## Staphylococcus aureus Glucosamine-6-phosphate isomerase (SAUSA300_1804) [A0A0H2XH52]

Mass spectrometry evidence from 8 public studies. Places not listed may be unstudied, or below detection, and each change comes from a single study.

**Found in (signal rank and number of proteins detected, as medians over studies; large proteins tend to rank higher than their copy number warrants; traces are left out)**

• cultured cells [rank 160 of 1400 (7 studies, 39 to 400)]

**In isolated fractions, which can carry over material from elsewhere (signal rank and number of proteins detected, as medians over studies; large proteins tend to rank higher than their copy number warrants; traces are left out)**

• cultured cells, culture medium [rank 230 of 950 (2 studies, 140 to 330)]

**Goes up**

• 6 h vs 3 h of growth [cells of Staphylococcus aureus USA300 LAC grown in TSB]: 1.6x (n=4)
• 16 h vs 3 h of growth [cells of Staphylococcus aureus USA300 LAC grown in TSB]: 2.3x (n=4)
• 16 h vs 3 h of growth [secreted proteins from Staphylococcus aureus USA300 LAC cultures grown in TSB]: 2.5x (n=4)

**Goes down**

• growth in milk vs growth on bovine serum [Staphylococcus aureus JE2 (MRSA) cultures grown on agar]: 1.7x (n=5)